**USP47 Ubiquitin carboxyl-terminal hydrolase 47 in Sus scrofa**

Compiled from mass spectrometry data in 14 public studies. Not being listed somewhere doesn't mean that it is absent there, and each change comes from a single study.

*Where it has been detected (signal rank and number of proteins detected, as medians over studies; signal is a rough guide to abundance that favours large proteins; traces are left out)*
- endometrium [rank 900 of 5100 (1 study)]
- pancreatic ductal organoids [rank 2000 of 8300 (1 study)]
- granulosa cells [rank 1600 of 3700 (2 studies, 1400 to 1700)]
- skeletal muscle [rank 1500 of 3000 (1 study)]
- longissimus dorsi muscle [rank 1900 of 5100 (1 study)]
- anterior pituitary cells [rank 2200 of 6400 (1 study)]
- left ventricle [rank 2100 of 5000 (1 study)]
- right ventricle [rank 2200 of 5000 (1 study)]
- left atrium [rank 2300 of 5200 (1 study)]
- right atrium [rank 2200 of 5200 (1 study)]
- pancreas [rank 2700 of 6500 (2 studies, 2400 to 2900)]
- lung [rank 2700 of 6100 (1 study)]
- cerebral cortex [rank 2600 of 4600 (1 study)]
- liver [rank 3200 of 5600 (1 study)]
- lung [rank 3000 of 4600 (1 study)]
- caudate nucleus [rank 3300 of 5100 (1 study)]